== Callithrix jacchus S100A10 (Calpactin I light chain) [F7FGI3] ==

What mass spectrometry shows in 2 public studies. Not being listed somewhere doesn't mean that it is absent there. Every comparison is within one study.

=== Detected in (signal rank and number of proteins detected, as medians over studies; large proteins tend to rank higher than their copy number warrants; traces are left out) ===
* testis; rank 670 of 2500 (1 study)
* testicular peritubular cells; rank 640 of 2200 (1 study)

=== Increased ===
* immortalized marmoset testicular peritubular cells (iMKTPC) in culture | bleomycin (25 µg/ml, 24 h, analysed after 10 days) vs DMSO vehicle | 1.7x (n=4)